== Papolg polynucleotide adenylyltransferase, Rattus norvegicus ==

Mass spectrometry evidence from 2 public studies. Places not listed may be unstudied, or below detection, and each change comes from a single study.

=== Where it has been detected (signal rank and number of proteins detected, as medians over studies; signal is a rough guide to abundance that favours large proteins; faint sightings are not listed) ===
INS-1E cells [#960 of 10000 (1 study)]
heart primordium [#4100 of 7200 (1 study)]

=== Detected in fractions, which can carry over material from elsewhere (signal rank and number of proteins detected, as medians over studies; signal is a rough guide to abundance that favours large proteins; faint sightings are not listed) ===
INS-1E cells, membranes [#410 of 9300 (1 study)]
INS-1E cells, nucleus [#1800 of 9300 (1 study)]
INS-1E cells, cytoplasm [#2000 of 6800 (1 study)]

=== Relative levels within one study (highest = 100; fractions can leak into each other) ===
fractions of INS-1E cells: membranes 100, whole 38, nucleus 20, cytoplasm 15

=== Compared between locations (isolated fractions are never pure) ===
Rattus norvegicus INS-1E cells; cytoplasm vs total lysate: 3.3× lower (n=3)
Rattus norvegicus INS-1E cells; membrane fraction vs total lysate: 2.1× higher (n=3)
Rattus norvegicus INS-1E cells; nucleus vs total lysate: 2× lower (n=3)